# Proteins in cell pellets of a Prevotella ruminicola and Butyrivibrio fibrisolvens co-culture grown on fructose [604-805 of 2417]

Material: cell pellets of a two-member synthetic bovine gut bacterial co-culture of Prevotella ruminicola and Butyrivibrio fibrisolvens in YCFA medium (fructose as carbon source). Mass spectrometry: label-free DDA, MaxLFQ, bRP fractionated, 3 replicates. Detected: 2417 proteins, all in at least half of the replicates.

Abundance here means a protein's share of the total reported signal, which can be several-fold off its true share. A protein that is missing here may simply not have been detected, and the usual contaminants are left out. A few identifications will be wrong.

* WP_013063864.1 (RagB/SusD family nutrient uptake outer membrane protein) from Prevotella ruminicola  280 ppm
* WP_013065513.1 (IMP cyclohydrolase)  280 ppm
* WP_013063092.1 (F0F1 ATP synthase subunit beta)  270 ppm
* SHI26006.1 (Fe-S cluster assembly ATP-binding protein) from Butyrivibrio fibrisolvens  270 ppm
* SHI11750.1 (hypothetical protein SAMN02745229_01520) from Butyrivibrio fibrisolvens  270 ppm
* WP_074683885.1 (hypothetical protein) from Prevotella ruminicola  270 ppm
* WP_013064218.1 (hypothetical protein) from Prevotella ruminicola  270 ppm
* SHI52765.1 (CubicO group peptidase, beta-lactamase class C family) from Butyrivibrio fibrisolvens  270 ppm
* WP_013063036.1 (alpha-L-arabinofuranosidase) from Prevotella ruminicola  270 ppm
* SHI28465.1 (UDP-galactopyranose mutase) from Butyrivibrio fibrisolvens  270 ppm
* SHI43309.1 (zinc-ribbon domain-containing protein) from Butyrivibrio fibrisolvens  270 ppm
* SHI24110.1 (glycyl-tRNA synthetase) from Butyrivibrio fibrisolvens  270 ppm
* WP_013064140.1 (ACP S-malonyltransferase)  260 ppm
* SHI26876.1 (preprotein translocase subunit SecA) from Butyrivibrio fibrisolvens  260 ppm
* SHJ06930.1 (Phosphorylase superfamily protein) from Butyrivibrio fibrisolvens  260 ppm
* WP_013063130.1 (M48 family metallopeptidase) from Prevotella ruminicola  260 ppm
* WP_143040120.1 (hypothetical protein) from Prevotella ruminicola  260 ppm
* WP_013063615.1 (transcription termination factor Rho) from Prevotella ruminicola  260 ppm
* SHI40534.1 (4-hydroxy-tetrahydrodipicolinate synthase) from Butyrivibrio fibrisolvens  260 ppm
* SHI13046.1 (Capsular polysaccharide biosynthesis protein) from Butyrivibrio fibrisolvens  260 ppm
* SHI80241.1 (ABC-type Na+ efflux pump, permease component) from Butyrivibrio fibrisolvens  260 ppm
* SHJ04735.1 (glutamate-5-semialdehyde dehydrogenase) from Butyrivibrio fibrisolvens  260 ppm
* SHI11929.1 (histidyl-tRNA synthetase) from Butyrivibrio fibrisolvens  260 ppm
* WP_013063338.1 (HlyD family secretion protein) from Prevotella ruminicola  260 ppm
* SHI11792.1 (RNA polymerase primary sigma factor) from Butyrivibrio fibrisolvens  260 ppm
* SHH94227.1 (tryptophanyl-tRNA synthetase) from Butyrivibrio fibrisolvens  260 ppm
* WP_013064542.1 (30S ribosomal protein S3)  260 ppm
* SHI26166.1 (hypothetical protein SAMN02745229_02534) from Butyrivibrio fibrisolvens  260 ppm
* WP_096240408.1 (molecular chaperone DnaK)  260 ppm, seen in 2 of 3
* WP_013063155.1 (phosphoribosylamine--glycine ligase) from Prevotella ruminicola  260 ppm
* SHH94296.1 (guanylate kinase) from Butyrivibrio fibrisolvens  260 ppm
* SHI23129.1 (DNA gyrase subunit B) from Butyrivibrio fibrisolvens  260 ppm
* SHI31365.1 (GDSL-like Lipase/Acylhydrolase) from Butyrivibrio fibrisolvens  260 ppm
* WP_013063478.1 (ROK family protein) from Prevotella ruminicola  260 ppm
* WP_013064077.1 (50S ribosomal protein L10)  260 ppm
* WP_013064502.1 (NAD(P)H nitroreductase)  260 ppm
* WP_041386892.1 (TonB-dependent receptor) from Prevotella ruminicola  250 ppm
* SHH53941.1 (peptide/nickel transport system substrate-binding protein) from Butyrivibrio fibrisolvens  250 ppm
* WP_013065332.1 (DUF4270 domain-containing protein) from Prevotella ruminicola  250 ppm
* SHH12656.1 (oligoendopeptidase, M3 family) from Butyrivibrio fibrisolvens  250 ppm
* WP_013063253.1 (hypothetical protein) from Prevotella ruminicola  250 ppm
* WP_013063673.1 (thioredoxin-disulfide reductase) from Prevotella ruminicola  250 ppm
* SHI24225.1 (redox-sensing transcriptional repressor) from Butyrivibrio fibrisolvens  250 ppm
* SHI15931.1 (adenine phosphoribosyltransferase) from Butyrivibrio fibrisolvens  250 ppm
* SHH85143.1 (beta-fructofuranosidase) from Butyrivibrio fibrisolvens  250 ppm
* SHI34729.1 (Cell fate regulator YaaT, PSP1 superfamily (controls sporulation, competence, biofilm development)) from Butyrivibrio fibrisolvens  250 ppm
* SHI24149.1 (hypothetical protein SAMN02745229_02313) from Butyrivibrio fibrisolvens  240 ppm
* WP_013065314.1 (Dabb family protein)  240 ppm
* WP_013063112.1 (methylmalonyl-CoA mutase) from Prevotella ruminicola  240 ppm
* WP_013063358.1 (chain-length determining protein) from Prevotella ruminicola  240 ppm
* SHH82476.1 (DNA-binding transcriptional regulator, MocR family, contains an aminotransferase domain) from Butyrivibrio fibrisolvens  240 ppm
* WP_013065229.1 (DUF4494 domain-containing protein) from Prevotella ruminicola  240 ppm
* SHI50209.1 (SH3 domain-containing protein) from Butyrivibrio fibrisolvens  240 ppm
* WP_013063890.1 (adenylate kinase)  240 ppm
* WP_028907129.1 (2-oxoglutarate oxidoreductase)  240 ppm
* SHI47113.1 (Glycosidase) from Butyrivibrio fibrisolvens  240 ppm
* SHI29443.1 (cell division protease FtsH) from Butyrivibrio fibrisolvens  240 ppm
* SHI70019.1 (ABC transporter) from Butyrivibrio fibrisolvens  240 ppm
* SHI13875.1 (CTP synthase) from Butyrivibrio fibrisolvens  240 ppm
* WP_013063716.1 (UDP-glucose 4-epimerase GalE)  240 ppm
* SHI39295.1 (methionyl-tRNA synthetase) from Butyrivibrio fibrisolvens  240 ppm
* WP_013064982.1 (pyruvate kinase) from Prevotella ruminicola  240 ppm
* SHH01852.1 (thioredoxin) from Butyrivibrio fibrisolvens  240 ppm
* SHI29284.1 (prolyl-tRNA synthetase) from Butyrivibrio fibrisolvens  240 ppm
* SHI04078.1 (Glycosyltransferase family 52) from Butyrivibrio fibrisolvens  240 ppm
* SHH88629.1 (peptidase T) from Butyrivibrio fibrisolvens  240 ppm
* SHI44098.1 (4-diphosphocytidyl-2-C-methyl-D-erythritol kinase) from Butyrivibrio fibrisolvens  230 ppm
* SHI56021.1 (DNA gyrase subunit A) from Butyrivibrio fibrisolvens  230 ppm
* WP_013063227.1 (ribose-phosphate pyrophosphokinase)  230 ppm
* WP_013063574.1 (30S ribosomal protein S6)  230 ppm
* CS3D02G052100.1.cds1  230 ppm
* SHI24140.1 (GTP-binding protein Era) from Butyrivibrio fibrisolvens  230 ppm
* WP_143040130.1 (beta-glucosidase) from Prevotella ruminicola  230 ppm
* SHH54367.1 (MraZ protein) from Butyrivibrio fibrisolvens  230 ppm
* SHI70475.1 (XTP/dITP diphosphohydrolase) from Butyrivibrio fibrisolvens  230 ppm
* SHI45981.1 (Sugar kinase of the NBD/HSP70 family, may contain an N-terminal HTH domain) from Butyrivibrio fibrisolvens  230 ppm
* WP_013065379.1 (AraC family transcriptional regulator)  230 ppm
* SHI69501.1 (SCP-2 sterol transfer family protein) from Butyrivibrio fibrisolvens  230 ppm
* SHI42405.1 (endo-1,4-beta-xylanase) from Butyrivibrio fibrisolvens  230 ppm
* SHI47303.1 (phosphoribosylformylglycinamidine synthase) from Butyrivibrio fibrisolvens  230 ppm
* SHJ13126.1 (hypothetical protein SAMN02745229_04136) from Butyrivibrio fibrisolvens  230 ppm
* SHI20685.1 (PTS HPr component phosphorylation site) from Butyrivibrio fibrisolvens  230 ppm
* SHI58573.1 (4-hydroxy-3-methylbut-2-en-1-yl diphosphate synthase) from Butyrivibrio fibrisolvens  230 ppm
* WP_013063529.1 (DUF1015 domain-containing protein) from Prevotella ruminicola  230 ppm
* SHI84869.1 (electron transport complex protein RnfE) from Butyrivibrio fibrisolvens  230 ppm
* SHI20474.1 (rod shape-determining protein MreB) from Butyrivibrio fibrisolvens  230 ppm
* SHI85400.1 (Putative negative regulator of RcsB-dependent stress response) from Butyrivibrio fibrisolvens  230 ppm
* SHJ03756.1 (dTDP-4-dehydrorhamnose 3,5-epimerase) from Butyrivibrio fibrisolvens  230 ppm
* WP_041386570.1 (threonine--tRNA ligase)  230 ppm
* WP_013064323.1 (cysteine synthase A)  230 ppm
* SHI15366.1 (two-component system, chemotaxis family, response regulator CheB) from Butyrivibrio fibrisolvens  220 ppm
* SHI11899.1 (uridine kinase) from Butyrivibrio fibrisolvens  220 ppm
* CS7D02G282500.1  220 ppm
* SHI53562.1 (F-type H+-transporting ATPase subunit gamma) from Butyrivibrio fibrisolvens  220 ppm
* SHI11186.1 (hypothetical protein SAMN02745229_01472) from Butyrivibrio fibrisolvens  220 ppm
* SHI73170.1 (CDP-glycerol glycerophosphotransferase) from Butyrivibrio fibrisolvens  220 ppm
* SHI92164.1 (diaminopimelate epimerase) from Butyrivibrio fibrisolvens  220 ppm
* WP_013065504.1 (glycoside hydrolase family 97 protein) from Prevotella ruminicola  220 ppm
* SHH41145.1 (manganese-dependent inorganic pyrophosphatase) from Butyrivibrio fibrisolvens  220 ppm
* SHH58513.1 (beta-glucosidase) from Butyrivibrio fibrisolvens  220 ppm
* SHH87656.1 (PmbA protein) from Butyrivibrio fibrisolvens  220 ppm
* SHI22849.1 (Chromosome partitioning ATPase, Mrp family, contains Fe-S cluster) from Butyrivibrio fibrisolvens  220 ppm
* SHI46748.1 (ATP-dependent Clp protease ATP-binding subunit ClpC) from Butyrivibrio fibrisolvens  220 ppm
* SHI25432.1 (argininosuccinate synthase) from Butyrivibrio fibrisolvens  220 ppm
* SHI43864.1 (dihydroorotate dehydrogenase electron transfer subunit) from Butyrivibrio fibrisolvens  220 ppm
* SHH48201.1 (uridine phosphorylase) from Butyrivibrio fibrisolvens  220 ppm
* SHI29708.1 (alpha-D-xyloside xylohydrolase) from Butyrivibrio fibrisolvens  220 ppm
* SHI26001.1 (Fe-S cluster assembly protein SufB) from Butyrivibrio fibrisolvens  220 ppm
* SHI90218.1 (hypothetical protein SAMN02745229_03809) from Butyrivibrio fibrisolvens  220 ppm
* WP_013065030.1 (biopolymer transporter ExbD)  220 ppm
* SHI56946.1 (PhoH-like ATPase) from Butyrivibrio fibrisolvens  220 ppm
* SHI56063.1 (DNA gyrase subunit B) from Butyrivibrio fibrisolvens  210 ppm
* WP_013065574.1 (acetate kinase) from Prevotella ruminicola  210 ppm
* SHI29915.1 (trigger factor) from Butyrivibrio fibrisolvens  210 ppm
* SHI11229.1 (molecular chaperone HtpG) from Butyrivibrio fibrisolvens  210 ppm
* SHI28345.1 (glucose-1-phosphate thymidylyltransferase) from Butyrivibrio fibrisolvens  210 ppm
* SHI46371.1 (orotate phosphoribosyltransferase) from Butyrivibrio fibrisolvens  210 ppm
* WP_013063896.1 (LemA family protein) from Prevotella ruminicola  210 ppm
* SHI15689.1 (DNA topoisomerase-1) from Butyrivibrio fibrisolvens  210 ppm
* WP_028907131.1 (4Fe-4S dicluster domain-containing protein)  210 ppm
* SHI93598.1 (hypothetical protein SAMN02745229_03861) from Butyrivibrio fibrisolvens  210 ppm
* WP_148214887.1 (hypothetical protein) from Prevotella ruminicola  210 ppm
* WP_143040091.1 (family 20 glycosylhydrolase) from Prevotella ruminicola  210 ppm
* SHH88914.1 (methylglyoxal synthase) from Butyrivibrio fibrisolvens  210 ppm
* WP_013065181.1 (peptidase C69) from Prevotella ruminicola  210 ppm
* SHI51755.1 (cell division protease FtsH) from Butyrivibrio fibrisolvens  210 ppm
* SHI93465.1 (ABC-type glycerol-3-phosphate transport system, substrate-binding protein) from Butyrivibrio fibrisolvens  210 ppm
* WP_013065465.1 (ribonuclease Y)  210 ppm
* WP_041386000.1 (FprA family A-type flavoprotein) from Prevotella ruminicola  210 ppm
* WP_013064691.1 (nitroreductase)  210 ppm
* WP_041386276.1 (M13 family metallopeptidase) from Prevotella ruminicola  210 ppm
* WP_013065674.1 (DegT/DnrJ/EryC1/StrS family aminotransferase) from Prevotella ruminicola  210 ppm
* SHI27689.1 (hypothetical protein SAMN02745229_02663) from Butyrivibrio fibrisolvens  210 ppm
* SHH88385.1 (ABC-2 type transport system ATP-binding protein) from Butyrivibrio fibrisolvens  210 ppm
* SHI25149.1 (hypothetical protein SAMN02745229_02405) from Butyrivibrio fibrisolvens  210 ppm
* SHI53950.1 (serine protease Do) from Butyrivibrio fibrisolvens  210 ppm
* SHI28895.1 (type III pantothenate kinase) from Butyrivibrio fibrisolvens  200 ppm
* SHH53993.1 (transcriptional repressor NrdR) from Butyrivibrio fibrisolvens  200 ppm
* SHI24493.1 (Aspartyl aminopeptidase) from Butyrivibrio fibrisolvens  200 ppm
* SHI90143.1 (peptide deformylase) from Butyrivibrio fibrisolvens  200 ppm
* SHH89033.1 (3-dehydroquinate synthase) from Butyrivibrio fibrisolvens  200 ppm
* WP_013064787.1 (beta-ketoacyl-ACP synthase II) from Prevotella ruminicola  200 ppm
* WP_013063705.1 (response regulator transcription factor)  200 ppm
* WP_013063141.1 (bifunctional dihydroorotate dehydrogenase B NAD binding subunit/NADPH-dependent glutamate synthase)  200 ppm
* SHI77997.1 (F-type H+-transporting ATPase subunit b) from Butyrivibrio fibrisolvens  200 ppm
* SHI03337.1 (N-acetylneuraminate synthase) from Butyrivibrio fibrisolvens  200 ppm
* SHI12888.1 (Respiratory-chain NADH dehydrogenase, subunit) from Butyrivibrio fibrisolvens  200 ppm
* WP_013063510.1 (AMP-binding protein) from Prevotella ruminicola  200 ppm
* SHI71090.1 (carboxypeptidase Taq) from Butyrivibrio fibrisolvens  200 ppm
* SHI04511.1 (dCMP deaminase) from Butyrivibrio fibrisolvens  200 ppm
* SHH48736.1 (ribose-phosphate pyrophosphokinase) from Butyrivibrio fibrisolvens  200 ppm
* SHH54329.1 (16S rRNA (cytosine1402-N4)-methyltransferase) from Butyrivibrio fibrisolvens  200 ppm
* WP_013063962.1 (single-stranded DNA-binding protein)  200 ppm
* SHI04327.1 (glucose-1-phosphate adenylyltransferase) from Butyrivibrio fibrisolvens  200 ppm
* SHI29155.1 (carbohydrate diacid regulator) from Butyrivibrio fibrisolvens  200 ppm
* WP_013064742.1 (50S ribosomal protein L6)  200 ppm
* SHI27067.1 (small subunit ribosomal protein S14) from Butyrivibrio fibrisolvens  200 ppm
* SHI26074.1 (adenosylhomocysteine nucleosidase) from Butyrivibrio fibrisolvens  200 ppm
* SHH94261.1 (TIGR00255 family protein) from Butyrivibrio fibrisolvens  190 ppm
* SHH69736.1 (hypothetical protein SAMN02745229_00851) from Butyrivibrio fibrisolvens  190 ppm
* SHH83816.1 (hypothetical protein SAMN02745229_00950) from Butyrivibrio fibrisolvens  190 ppm
* SHI96762.1 (hypothetical protein SAMN02745229_03907) from Butyrivibrio fibrisolvens  190 ppm
* SHI25225.1 (arginyl-tRNA synthetase) from Butyrivibrio fibrisolvens  190 ppm
* WP_013063180.1 (pectate lyase) from Prevotella ruminicola  190 ppm
* WP_013063435.1 (pyridoxal phosphate-dependent aminotransferase)  190 ppm
* SHI04531.1 (uracil phosphoribosyltransferase) from Butyrivibrio fibrisolvens  190 ppm
* WP_013064713.1 (diaminopimelate dehydrogenase)  190 ppm
* WP_013063283.1 (DUF2723 domain-containing protein) from Prevotella ruminicola  190 ppm
* WP_013063521.1 (alpha-N-arabinofuranosidase) from Prevotella ruminicola  190 ppm
* SHH94327.1 (ribosomal protein S12 methylthiotransferase) from Butyrivibrio fibrisolvens  190 ppm
* SHI43444.1 (endo-1,4-beta-xylanase) from Butyrivibrio fibrisolvens  190 ppm, seen in 2 of 3
* SHH46703.1 (Flavorubredoxin) from Butyrivibrio fibrisolvens  190 ppm
* SHI84818.1 (electron transport complex protein RnfG) from Butyrivibrio fibrisolvens  190 ppm
* SHI38938.1 (metallo-beta-lactamase family protein) from Butyrivibrio fibrisolvens  190 ppm
* SHH03206.1 (6-phosphogluconolactonase) from Butyrivibrio fibrisolvens  190 ppm
* SHI11301.1 (adenylosuccinate lyase) from Butyrivibrio fibrisolvens  190 ppm
* WP_041385470.1 (hypothetical protein) from Prevotella ruminicola  190 ppm
* SHI56684.1 (chromosome partitioning protein, ParB family) from Butyrivibrio fibrisolvens  190 ppm
* SHH45218.1 (AAA domain-containing protein) from Butyrivibrio fibrisolvens  190 ppm
* WP_148214897.1 (peptidase S41) from Prevotella ruminicola  190 ppm
* SHH52618.1 (transcriptional regulator, DeoR family) from Butyrivibrio fibrisolvens  190 ppm
* WP_013064854.1 (2-oxoacid:ferredoxin oxidoreductase subunit beta)  190 ppm
* SHI26040.1 (PH domain-containing protein) from Butyrivibrio fibrisolvens  190 ppm
* WP_013063918.1 (glutamine synthetase)  190 ppm
* WP_013063028.1 (indolepyruvate oxidoreductase subunit beta)  190 ppm
* SHH48798.1 (GTP-binding protein) from Butyrivibrio fibrisolvens  190 ppm
* WP_041386837.1 (2-oxoacid:acceptor oxidoreductase subunit alpha) from Prevotella ruminicola  190 ppm
* SHI23198.1 (ATP phosphoribosyltransferase regulatory subunit) from Butyrivibrio fibrisolvens  180 ppm
* SHI60225.1 (hypothetical protein SAMN02745229_03345) from Butyrivibrio fibrisolvens  180 ppm
* SHH43026.1 (nicotinate phosphoribosyltransferase) from Butyrivibrio fibrisolvens  180 ppm
* WP_013065701.1 (DUF4468 domain-containing protein) from Prevotella ruminicola  180 ppm
* SHI47527.1 (Heavy-metal-associated domain-containing protein) from Butyrivibrio fibrisolvens  180 ppm
* WP_041385984.1 (hypothetical protein) from Prevotella ruminicola  180 ppm
* SHI65757.1 (NADH-FMN oxidoreductase RutF, flavin reductase (DIM6/NTAB) family) from Butyrivibrio fibrisolvens  180 ppm
* SHH82894.1 (uncharacterized protein SAMN02745229_00920) from Butyrivibrio fibrisolvens  180 ppm
* SHI25965.1 (hypothetical protein SAMN02745229_02497) from Butyrivibrio fibrisolvens  180 ppm
* SHI94361.1 (diamine N-acetyltransferase) from Butyrivibrio fibrisolvens  180 ppm
* WP_028913239.1 (ATP synthase F0 subunit C)  180 ppm
* WP_013063184.1 (cell division protein FtsZ)  180 ppm
* SHH89281.1 (putative multiple sugar transport system permease protein) from Butyrivibrio fibrisolvens  180 ppm
* WP_013064248.1 (HIT family protein)  180 ppm
* SHI05075.1 (NAD-dependent deacetylase) from Butyrivibrio fibrisolvens  180 ppm